Myotilin (MYOT) in Homo sapiens [Q9UBF9]

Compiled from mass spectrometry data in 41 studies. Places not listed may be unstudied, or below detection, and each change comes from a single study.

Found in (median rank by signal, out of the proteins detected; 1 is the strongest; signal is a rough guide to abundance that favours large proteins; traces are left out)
• type 1 skeletal muscle fibers  no. 45 of 1900 (1 study)
• soleus muscle  no. 73 of 4700 (2 studies, 38 to 110)
• type 2 skeletal muscle fibers  no. 61 of 1900 (1 study)
• skeletal muscle fibers  no. 69 of 2200 (7 studies, 42 to 75)
• skeletal muscle  no. 72 of 2000 (16 studies, middle half 64 to 87)
• muscle-tendon tissue  no. 150 of 3000 (1 study)
• skeletal muscle interstitial fluid  no. 72 of 380 (1 study)
• outer annulus fibrosus  no. 420 of 1500 (1 study)
• left atrial appendage  no. 990 of 2200 (1 study)
• anus  no. 1200 of 2600 (1 study)
• midbrain organoids  no. 2200 of 6300 (1 study)
• oral squamous cell carcinoma  no. 1900 of 4600 (1 study)
• tonsil  no. 1500 of 2200 (1 study)
• interventricular septum  no. 2500 of 5400 (1 study)
• heart  no. 2600 of 4300 (2 studies, 2400 to 2700)
• head and neck squamous cell carcinoma tumor  no. 4300 of 9200 (1 study)
• left atrium  no. 3600 of 5300 (1 study)

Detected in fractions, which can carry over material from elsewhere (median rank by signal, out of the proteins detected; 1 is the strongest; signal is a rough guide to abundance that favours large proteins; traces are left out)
• skeletal muscle, mitochondria-enriched fraction  no. 120 of 1100 (1 study)

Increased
• human embryonic stem cell-derived skeletal muscle myotubes (GENEA016 line) differentiated in culture | testosterone, follistatin and myokine cocktail combined vs untreated | 3.6x (n=3)
• human embryonic stem cell-derived skeletal muscle myotubes (GENEA016 line) differentiated in culture | follistatin vs untreated | 3.9x (n=3)
• human KOLF2.1J iPSCs differentiated into neurons in culture | day 7 of neuronal differentiation vs undifferentiated iPSCs | 1.5x (n=5)
• immortalized human KM155C25 skeletal muscle satellite cells | differentiation day 2 (48 h) vs proliferating myoblasts (day -1) | 1.6x (n=3)
• immortalized human KM155C25 skeletal muscle satellite cells | differentiation day 3 (72 h) vs proliferating myoblasts (day -1) | 3.2x (n=3)
• immortalized human KM155C25 skeletal muscle satellite cells | differentiation day 4 (96 h) vs proliferating myoblasts (day -1) | 3.9x (n=3)
• primary human myotubes differentiated in culture from skeletal muscle myoblasts in serum-free medium | IGF1 supplementation vs none, day 5 of differentiation | 2.3x (n=4)
• primary human myotubes differentiated in culture from skeletal muscle myoblasts in serum-free medium | IGF1 supplementation vs none, day 7 of differentiation | 2.9x (n=4)
• primary human myotubes differentiated in culture from skeletal muscle myoblasts in serum-free medium | IGF1 supplementation vs none, day 8 of differentiation | 3.5x (n=4)
• primary human myotubes differentiated in culture from skeletal muscle myoblasts in serum-free medium | IGF1 supplementation vs none, day 9 of differentiation | 3.1x (n=4); this study has 2 more such comparisons

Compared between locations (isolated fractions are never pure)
• Homo sapiens skeletal muscle | type II vs type I fibers, before training | 1.5x lower (n=12)
• Homo sapiens | type 2 vs type 1 fibres, before training | 1.7x lower (n=4)